isopentenyl-diphosphate Delta-isomerase (IDI2), Gallus gallus

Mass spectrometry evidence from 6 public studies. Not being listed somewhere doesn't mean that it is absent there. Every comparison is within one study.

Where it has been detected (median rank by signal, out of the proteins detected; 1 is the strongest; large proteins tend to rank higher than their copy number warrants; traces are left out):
- DT40 cells | rank 290 of 4100 (1 study)
- chondrogenic micromass culture | rank 690 of 5900 (1 study)
- liver | rank 900 of 5300 (1 study)
- midbrain | rank 1600 of 5800 (1 study)
- brain | rank 2300 of 6300 (1 study)

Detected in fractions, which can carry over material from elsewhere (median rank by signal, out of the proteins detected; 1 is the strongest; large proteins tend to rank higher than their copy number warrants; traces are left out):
- DT40 cells, chromatin | rank 560 of 4200 (1 study)

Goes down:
- chondrogenic micromass cultures from chicken embryonic limb bud chondroprogenitor cells | day 15 vs day 1 of chondrogenic culture | 2x (n=3)

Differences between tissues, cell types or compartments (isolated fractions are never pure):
- Gallus gallus embryo cells | migrasomes (collagen) vs cell body | 2.5x lower (n=3)